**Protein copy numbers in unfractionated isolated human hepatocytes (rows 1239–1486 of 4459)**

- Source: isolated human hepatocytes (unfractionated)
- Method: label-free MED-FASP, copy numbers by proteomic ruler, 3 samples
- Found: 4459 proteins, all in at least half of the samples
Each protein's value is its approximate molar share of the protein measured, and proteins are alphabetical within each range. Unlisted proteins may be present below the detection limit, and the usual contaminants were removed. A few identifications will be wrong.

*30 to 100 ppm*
- A1BG – Alpha-1B-glycoprotein [P04217]
- A1CF – APOBEC1 complementation factor [Q9NQ94]
- ABCB11 – Bile salt export pump [O95342]
- ABCC6 – ATP-binding cassette sub-family C member 6 [O95255]
- ACOT2 – Acyl-coenzyme A thioesterase 2, mitochondrial [P49753]
- ACP1 – Low molecular weight phosphotyrosine protein phosphatase [P24666]
- ACSS2 – Acetyl-coenzyme A synthetase, cytoplasmic [Q9NR19]
- ACTR1A – Alpha-centractin [P61163]
- AFG3L2 – Mitochondrial inner membrane m-AAA protease component AFG3L2 [Q9Y4W6]
- AGPAT3 – 1-acyl-sn-glycerol-3-phosphate acyltransferase gamma [Q9NRZ7]
- AGT – Angiotensinogen [P01019]
- AIG1 – Androgen-induced gene 1 protein [Q9NVV5]
- AIMP1 – Aminoacyl tRNA synthase complex-interacting multifunctional protein 1 [Q12904]
- ALDH1A2 – Retinal dehydrogenase 2 [O94788]
- ALG2 – Alpha-1,3/1,6-mannosyltransferase ALG2 [Q9H553]
- ALG5 – Dolichyl-phosphate beta-glucosyltransferase [Q9Y673]
- AP2A2 – AP-2 complex subunit alpha-2 [O94973]
- AP2M1 – AP-2 complex subunit mu [Q96CW1]
- APOD – Apolipoprotein D [P05090]
- APOOL – MICOS complex subunit MIC27 [Q6UXV4]
- ARL8A – ADP-ribosylation factor-like protein 8A [Q96BM9]
- ARPC1A – Actin-related protein 2/3 complex subunit 1A [Q92747]
- ARPC5L – Actin-related protein 2/3 complex subunit 5-like protein [Q9BPX5]
- ARPP21 – cAMP regulated phosphoprotein 21 [H7C0P9]
- ASPG – 60 kDa lysophospholipase [Q86U10]
- ASPH – Aspartyl/asparaginyl beta-hydroxylase [Q12797]
- ATP6V1A – V-type proton ATPase catalytic subunit A [P38606]
- ATP6V1E1 – V-type proton ATPase subunit E 1 [P36543]
- BCKDK – Branched-chain alpha-ketoacid dehydrogenase kinase [O14874]
- BCL2L13 – Bcl-2-like protein 13 [Q9BXK5]
- BCO2 – Carotenoid-cleaving dioxygenase, mitochondrial [Q9BYV7]
- BCS1L – Mitochondrial chaperone BCS1 [Q9Y276]
- BTF3L4 – Transcription factor BTF3 homolog 4 [Q96K17]
- BZW1 – eIF5-mimic protein 2 [Q7L1Q6]
- CA14 – Carbonic anhydrase 14 [Q9ULX7]
- CACYBP – Calcyclin-binding protein [Q9HB71]
- CAMK2D – Calcium/calmodulin-dependent protein kinase type II subunit delta [Q13557]
- CCDC90B – Coiled-coil domain-containing protein 90B, mitochondrial [Q9GZT6]
- CD81 – CD81 antigen [P60033]
- CDK5RAP3 – CDK5 regulatory subunit-associated protein 3 [Q96JB5]
- CDV3 – Protein CDV3 homolog [Q9UKY7]
- CHCHD2/CHCHD2P9 – Coiled-coil-helix-coiled-coil-helix domain-containing protein 2 [Q9Y6H1]
- CHMP2A – Charged multivesicular body protein 2a [O43633]
- CLU – Clusterin [P10909]
- CMAS – N-acylneuraminate cytidylyltransferase [Q8NFW8]
- CORO1C – Coronin-1C [Q9ULV4]
- COTL1 – Coactosin-like protein [Q14019]
- COX20 – Cytochrome c oxidase assembly protein COX20, mitochondrial [Q5RI15]
- CRYM – Ketimine reductase mu-crystallin [Q14894]
- CTBP1 – C-terminal-binding protein 1 [Q13363]
- CYP20A1 – Cytochrome P450 20A1 [Q6UW02]
- CYP4F2 – Cytochrome P450 4F2 [P78329]
- CYP51A1 – Lanosterol 14-alpha demethylase [Q16850]
- DERL1 – Derlin-1 [Q9BUN8]
- DHRS3 – Short-chain dehydrogenase/reductase 3 [O75911]
- DIAPH1 – Protein diaphanous homolog 1 [O60610]
- DLAT – Dihydrolipoyllysine-residue acetyltransferase component of pyruvate dehydrogenase complex, mitochondrial [P10515]
- DMAC1 – Distal membrane-arm assembly complex protein 1 [Q96GE9]
- DNAJA1 – DnaJ homolog subfamily A member 1 [P31689]
- DNAJA2 – DnaJ homolog subfamily A member 2 [O60884]
- DNAJB11 – DnaJ homolog subfamily B member 11 [Q9UBS4]
- DPM1 – Dolichol-phosphate mannosyltransferase subunit 1 [O60762]
- DPP3 – Dipeptidyl peptidase 3 [Q9NY33]
- DPYD – Dihydropyrimidine dehydrogenase [NADP(+)] [Q12882]
- DSP – Desmoplakin [P15924]
- EHD4 – EH domain-containing protein 4 [Q9H223]
- EIF1/EIF1B – Eukaryotic translation initiation factor 1 [P41567]
- EIF2S2 – Eukaryotic translation initiation factor 2 subunit 2 [P20042]
- EIF3F – Eukaryotic translation initiation factor 3 subunit F [O00303]
- EIF3G – Eukaryotic translation initiation factor 3 subunit G [O75821]
- EIF3J – Eukaryotic translation initiation factor 3 subunit J [O75822]
- EIF3L – Eukaryotic translation initiation factor 3 subunit L [Q9Y262]
- EIF3M – Eukaryotic translation initiation factor 3 subunit M [Q7L2H7]
- EIF4A2 – Eukaryotic initiation factor 4A-II [Q14240]
- EIF4G1 – Eukaryotic translation initiation factor 4 gamma 1 [Q04637]
- EIF5 – Eukaryotic translation initiation factor 5 [P55010]
- EPRS1 – Bifunctional glutamate/proline--tRNA ligase [P07814]
- EPS8L2 – Epidermal growth factor receptor kinase substrate 8-like protein 2 [Q9H6S3]
- ESYT1 – Extended synaptotagmin-1 [Q9BSJ8]
- FAF2 – FAS-associated factor 2 [Q96CS3]
- FAM107B – Protein FAM107B [Q9H098]
- FAM120A – Constitutive coactivator of PPAR-gamma-like protein 1 [Q9NZB2]
- FERMT2 – Fermitin family homolog 2 [Q96AC1]
- FGGY – FGGY carbohydrate kinase domain-containing protein [Q96C11]
- FKBP11 – Peptidyl-prolyl cis-trans isomerase FKBP11 [Q9NYL4]
- FN3KRP – Ketosamine-3-kinase [Q9HA64]
- FUCA1 – Tissue alpha-L-fucosidase [P04066]
- GBA3 – Cytosolic beta-glucosidase [Q9H227]
- GBP7 – Guanylate-binding protein 7 [Q8N8V2]
- GCAT – 2-amino-3-ketobutyrate coenzyme A ligase, mitochondrial [O75600]
- GGACT – Gamma-glutamylaminecyclotransferase [Q9BVM4]
- GGCX – Vitamin K-dependent gamma-carboxylase [P38435]
- GLB1 – Beta-galactosidase [P16278]
- GLRX3 – Glutaredoxin-3 [O76003]
- GMFB – Glia maturation factor beta [P60983]
- GMPR2 – GMP reductase 2 [Q9P2T1]
- GSTT2B/GSTT2 – Glutathione S-transferase theta-2B [P0CG30]
- H1-10 – Histone H1.10 [Q92522]
- H2AC21 – Histone H2A type 2-B [Q8IUE6]
- HACD2 – Very-long-chain (3R)-3-hydroxyacyl-CoA dehydratase 2 [Q6Y1H2]
- HACL1 – 2-hydroxyacyl-CoA lyase 1 [Q9UJ83]
- HBA1 – Hemoglobin subunit alpha [P69905]
- HEXB – Beta-hexosaminidase subunit beta [P07686]
- HMGCS1 – Hydroxymethylglutaryl-CoA synthase, cytoplasmic [Q01581]
- HNRNPDL – Heterogeneous nuclear ribonucleoprotein D-like [O14979]
- HNRNPH3 – Heterogeneous nuclear ribonucleoprotein H3 [P31942]
- HRG – Histidine-rich glycoprotein [P04196]
- HSPA4 – Heat shock 70 kDa protein 4 [P34932]
- IDNK – Probable gluconokinase [Q5T6J7]
- ILF3 – Interleukin enhancer-binding factor 3 [Q12906]
- KARS1 – Lysine--tRNA ligase [Q15046]
- KHDRBS1 – KH domain-containing, RNA-binding, signal transduction-associated protein 1 [Q07666]
- KHSRP – Far upstream element-binding protein 2 [Q92945]
- KTN1 – Kinectin [Q86UP2]
- LDHB – L-lactate dehydrogenase B chain [P07195]
- LIMS1 – LIM and senescent cell antigen-like-containing domain protein 1 [P48059]
- LPCAT3 – Lysophospholipid acyltransferase 5 [Q6P1A2]
- LSM7 – U6 snRNA-associated Sm-like protein LSm7 [Q9UK45]
- LZIC – Protein LZIC [Q8WZA0]
- MAT2A – S-adenosylmethionine synthase isoform type-2 [P31153]
- MEMO1 – Protein MEMO1 [Q9Y316]
- MIA3 – Transport and Golgi organization protein 1 homolog [Q5JRA6]
- MMAA – Methylmalonic aciduria type A protein, mitochondrial [Q8IVH4]
- MOV10 – Helicase MOV-10 [Q9HCE1]
- MSRB2 – Methionine-R-sulfoxide reductase B2, mitochondrial [Q9Y3D2]
- MT-CO3 – Cytochrome c oxidase subunit 3 [P00414]
- MTX1 – Metaxin-1 [Q13505]
- MYBBP1A – Myb-binding protein 1A [Q9BQG0]
- MYH10 – Myosin-10 [P35580]
- NAAA – N-acylethanolamine-hydrolyzing acid amidase [Q02083]
- NAXD – ATP-dependent (S)-NAD(P)H-hydrate dehydratase [Q8IW45]
- NCLN – BOS complex subunit NCLN [Q969V3]
- NDUFAF2 – NADH dehydrogenase [ubiquinone] 1 alpha subcomplex assembly factor 2 [Q8N183]
- NHERF2 – Na(+)/H(+) exchange regulatory cofactor NHE-RF2 [Q15599]
- NME3 – Nucleoside diphosphate kinase 3 [Q13232]
- NMT1 – Glycylpeptide N-tetradecanoyltransferase 1 [P30419]
- NUDC – Nuclear migration protein nudC [Q9Y266]
- OAT – Ornithine aminotransferase, mitochondrial [P04181]
- OGDH – 2-oxoglutarate dehydrogenase complex component E1 [Q02218]
- ORMDL3 – ORM1-like protein 3 [Q8N138]
- OXLD1 – Oxidoreductase-like domain-containing protein 1 [Q5BKU9]
- PACSIN3 – Protein kinase C and casein kinase substrate in neurons protein 3 [Q9UKS6]
- PALM3 – Paralemmin-3 [A6NDB9]
- PCBP2 – Poly(rC)-binding protein 2 [Q15366]
- PCTP – Phosphatidylcholine transfer protein [Q9UKL6]
- PDCD6 – Programmed cell death protein 6 [O75340]
- PDLIM2 – PDZ and LIM domain protein 2 [Q96JY6]
- PDZK1/PDZK1P1 – Na(+)/H(+) exchange regulatory cofactor NHE-RF3 [Q5T2W1]
- PEX11G – Peroxisomal membrane protein 11C [Q96HA9]
- PHKB – Phosphorylase b kinase regulatory subunit beta [Q93100]
- PICALM – Phosphatidylinositol-binding clathrin assembly protein [Q13492]
- PLA2G12B – Group XIIB secretory phospholipase A2-like protein [Q9BX93]
- PMM2 – Phosphomannomutase 2 [O15305]
- PMPCA – Mitochondrial-processing peptidase subunit alpha [Q10713]
- PMPCB – Mitochondrial-processing peptidase subunit beta [O75439]
- POFUT1 – GDP-fucose protein O-fucosyltransferase 1 [Q9H488]
- PPM1A – Protein phosphatase 1A [P35813]
- PPP1CA – Serine/threonine-protein phosphatase PP1-alpha catalytic subunit [P62136]
- PPP2CB/PPP2CA – Serine/threonine-protein phosphatase 2A catalytic subunit beta isoform [P62714]
- PRPSAP1 – Phosphoribosyl pyrophosphate synthase-associated protein 1 [Q14558]
- PRRC1 – Protein PRRC1 [Q96M27]
- PSMB9 – Proteasome subunit beta type-9 [P28065]
- PSMC1 – 26S proteasome regulatory subunit 4 [P62191]
- PSMD1 – 26S proteasome non-ATPase regulatory subunit 1 [Q99460]
- PSMD14 – 26S proteasome non-ATPase regulatory subunit 14 [O00487]
- PSMD4 – 26S proteasome non-ATPase regulatory subunit 4 [P55036]
- PTER – N-acetyltaurine hydrolase [Q96BW5]
- PTGES2 – Prostaglandin E synthase 2 [Q9H7Z7]
- PTPA – Serine/threonine-protein phosphatase 2A activator [Q15257]
- RAB4A – Ras-related protein Rab-4A [P20338]
- RAB5B – Ras-related protein Rab-5B [P61020]
- RALY – RNA-binding protein Raly [Q9UKM9]
- RAP2C/RAP2A – Ras-related protein Rap-2c [Q9Y3L5]
- RBM8A – RNA-binding protein 8A [Q9Y5S9]
- RDH14 – Retinol dehydrogenase 14 [Q9HBH5]
- RHOC – Rho-related GTP-binding protein RhoC [P08134]
- RMDN1 – Regulator of microtubule dynamics protein 1 [Q96DB5]
- RMDN3 – Regulator of microtubule dynamics protein 3 [Q96TC7]
- RSU1 – Ras suppressor protein 1 [Q15404]
- RTN3 – Reticulon-3 [O95197]
- RTRAF – RNA transcription, translation and transport factor protein [Q9Y224]
- S100A10 – Protein S100-A10 [P60903]
- S100A13 – Protein S100-A13 [Q99584]
- S100A8 – Protein S100-A8 [P05109]
- SACM1L – Phosphatidylinositol-3-phosphatase SAC1 [Q9NTJ5]
- SAMM50 – Sorting and assembly machinery component 50 homolog [Q9Y512]
- SAP18 – Histone deacetylase complex subunit SAP18 [O00422]
- SARNP – SAP domain-containing ribonucleoprotein [P82979]
- SBDS – Ribosome maturation protein SBDS [Q9Y3A5]
- SCARB1 – Scavenger receptor class B member 1 [Q8WTV0]
- SCFD1 – Sec1 family domain-containing protein 1 [Q8WVM8]
- SDS – L-serine dehydratase/L-threonine deaminase [P20132]
- SEC11C – Signal peptidase complex catalytic subunit SEC11C [Q9BY50]
- SEC63 – Translocation protein SEC63 homolog [Q9UGP8]
- SELENOO – Protein adenylyltransferase SelO, mitochondrial [Q9BVL4]
- SEPTIN7 – Septin-7 [Q16181]
- SERPINA3 – Alpha-1-antichymotrypsin [P01011]
- SERPING1 – Plasma protease C1 inhibitor [P05155]
- SHFL – Shiftless antiviral inhibitor of ribosomal frameshifting protein [Q9NUL5]
- SKP1 – S-phase kinase-associated protein 1 [P63208]
- SLC25A22 – Mitochondrial glutamate carrier 1 [Q9H936]
- SLC25A42 – Mitochondrial coenzyme A transporter SLC25A42 [Q86VD7]
- SLC38A3 – Sodium-coupled neutral amino acid transporter 3 [Q99624]
- SMIM1 – Small integral membrane protein 1 [B2RUZ4]
- SNRNP70 – U1 small nuclear ribonucleoprotein 70 kDa [P08621]
- SNRPD1 – Small nuclear ribonucleoprotein Sm D1 [P62314]
- SNU13 – NHP2-like protein 1 [P55769]
- SNX3 – Sorting nexin-3 [O60493]
- SORBS2 – Sorbin and SH3 domain-containing protein 2 [O94875]
- SPTBN2 – Spectrin beta chain, non-erythrocytic 2 [O15020]
- SRSF6 – Serine/arginine-rich splicing factor 6 [Q13247]
- SSB – Lupus La protein [P05455]
- STAT3 – Signal transducer and activator of transcription 3 [P40763]
- SULT1A2 – Sulfotransferase 1A2 [P50226]
- THNSL1 – Threonine synthase-like 1 [Q8IYQ7]
- TIMM44 – Mitochondrial import inner membrane translocase subunit TIM44 [O43615]
- TLN1 – Talin-1 [Q9Y490]
- TMCO1 – Calcium load-activated calcium channel [Q9UM00]
- TMED1 – Transmembrane emp24 domain-containing protein 1 [Q13445]
- TMED4 – Transmembrane emp24 domain-containing protein 4 [Q7Z7H5]
- TMEM120A – Transmembrane protein 120A [Q9BXJ8]
- TMEM33 – Transmembrane protein 33 [P57088]
- TMOD3 – Tropomodulin-3 [Q9NYL9]
- TMPO – Lamina-associated polypeptide 2, isoforms beta/gamma [P42167]
- TMUB1 – Transmembrane and ubiquitin-like domain-containing protein 1 [Q9BVT8]
- TMX1 – Thioredoxin-related transmembrane protein 1 [Q9H3N1]
- TOMM22 – Mitochondrial import receptor subunit TOM22 homolog [Q9NS69]
- TOMM5 – Mitochondrial import receptor subunit TOM5 homolog [Q8N4H5]
- TPP2 – Tripeptidyl-peptidase 2 [P29144]
- TRA2B – Transformer-2 protein homolog beta [P62995]
- TTLL12 – Tubulin--tyrosine ligase-like protein 12 [Q14166]
- TUBA4A – Tubulin alpha-4A chain [P68366]
- TUBB2A/TUBB2B – Tubulin beta-2A chain [Q13885]
- TXNDC12 – Thioredoxin domain-containing protein 12 [O95881]
- U2AF2 – Splicing factor U2AF 65 kDa subunit [P26368]
- UAP1 – UDP-N-acetylhexosamine pyrophosphorylase [Q16222]
- UBE2K – Ubiquitin-conjugating enzyme E2 K [P61086]
- UBQLN1 – Ubiquilin-1 [Q9UMX0]
- UBXN4 – UBX domain-containing protein 4 [Q92575]
- UFC1 – Ubiquitin-fold modifier-conjugating enzyme 1 [Q9Y3C8]
- UFL1 – E3 UFM1-protein ligase 1 [O94874]
- USP14 – Ubiquitin carboxyl-terminal hydrolase 14 [P54578]
- USP5 – Ubiquitin carboxyl-terminal hydrolase 5 [P45974]
- VARS1 – Valine--tRNA ligase [P26640]
- VAT1 – Synaptic vesicle membrane protein VAT-1 homolog [Q99536]
- VPS35 – Vacuolar protein sorting-associated protein 35 [Q96QK1]
- VTA1 – Vacuolar protein sorting-associated protein VTA1 homolog [Q9NP79]
- YARS1 – Tyrosine--tRNA ligase, cytoplasmic [P54577]